# Saccharomyces cerevisiae YNL195C Uncharacterized protein YNL195C

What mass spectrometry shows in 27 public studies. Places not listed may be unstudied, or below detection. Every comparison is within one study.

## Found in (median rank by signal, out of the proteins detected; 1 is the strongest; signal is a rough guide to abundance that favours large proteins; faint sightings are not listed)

* meiotic cells | rank 640 of 2600 (1 study)
* colonies | rank 720 of 2500 (1 study)
* cultured cells | rank 1400 of 3400 (18 studies, middle half 680 to 1900)

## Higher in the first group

* two-compartment scale-down system with glucose gradients vs single well-mixed chemostat, in glucose-limited chemostat cultures of Saccharomyces cerevisiae CEN.PK113-7D: 1.5-fold (n=18)
* 10 h vs 0 h in sporulation medium, in diploid SK1 budding yeast cells: 1.9-fold (n=3)
* 4 h at 37 °C vs 25 °C, wild type, in BY4741 yeast cells grown in glycerol medium: 12-fold (n=4)
* 2 h glycerol at 37°C vs glucose, wild type, in Saccharomyces cerevisiae BY4741 cells: 30-fold (n=4)
* PSD1 overexpression import stress vs no stress, in whole-cell lysates of W303 yeast expressing V5-Pdr3: 2.1-fold (n=3)
* oleate vs glucose as carbon source, in whole cells of Saccharomyces cerevisiae strain BY4741: 1.8-fold (n=4)
* glucose starvation in SC medium for 20 h vs exponential growth in glucose medium, in haploid Saccharomyces cerevisiae cells grown in SCD medium: 7.7-fold (n=4)
* prior heat shock vs no heat shock, 1 h glucose starvation, in haploid Saccharomyces cerevisiae cells grown in SCD medium: 5.1-fold (n=4)

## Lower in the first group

* 2 h recovery vs YPE growth, wild type, in Saccharomyces cerevisiae cells: 5.2-fold (n=3)
* PMR1 deletion vs wild type, in Saccharomyces cerevisiae cells grown on synthetic minimal glucose medium for 24 h: 1.7-fold (n=3)
* pho81 deletion vs wild type, both under phosphate starvation, in Saccharomyces cerevisiae W303-derived yeast cells: 2.9-fold (n=3)
* atg13 pho81 double deletion vs wild type, both under phosphate starvation, in Saccharomyces cerevisiae W303-derived yeast cells: 2.6-fold (n=3)
* atg13 deletion vs wild type, both under nitrogen starvation, in Saccharomyces cerevisiae W303-derived yeast cells: 2.2-fold (n=3)
* atg13 pho81 double deletion vs wild type, both under nitrogen starvation, in Saccharomyces cerevisiae W303-derived yeast cells: 2.3-fold (n=3)
* antimycin A vs no antimycin A, 20 h glucose starvation, in haploid Saccharomyces cerevisiae cells grown in SCD medium: 8.7-fold (n=4)

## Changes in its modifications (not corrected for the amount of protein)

* S13 phosphorylation (P40168): 8 days of starvation vs exponential growth, both untreated, in Saccharomyces cerevisiae cells grown in SD medium: quantified only in day 8 untreated (n=3)
* S87 phosphorylation (P40168): rapamycin for 1 h vs untreated, in npr1 deletion cells, in Saccharomyces cerevisiae cells grown in synthetic dextrose complete medium: 2.1-fold higher (n=3)